## Plasmodium falciparum PF3D7_0303000 (Vesicle-fusing ATPase)

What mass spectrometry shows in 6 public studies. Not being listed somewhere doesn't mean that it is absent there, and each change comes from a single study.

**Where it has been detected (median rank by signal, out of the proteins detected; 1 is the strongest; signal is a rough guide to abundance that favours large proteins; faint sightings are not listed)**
- gametocytes | #450 of 4300 (1 study)
- cultured cells (Plasmodium falciparum with Homo sapiens) | #430 of 2500 (1 study)
- cultured cells | #810 of 3800 (2 studies, 800 to 820)
- stage V gametocytes | #800 of 2300 (1 study)
- asexual blood stage (Plasmodium falciparum with Homo sapiens) | #1300 of 5900 (1 study)

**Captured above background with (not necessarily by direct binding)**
- PfSAMS-GFP-BirA pull-down vs wild-type NF54 control pull-down [streptavidin pull-downs from schizont-stage Plasmodium falciparum NF54 parasites cultured in human erythrocytes]: 2.9× (n=3)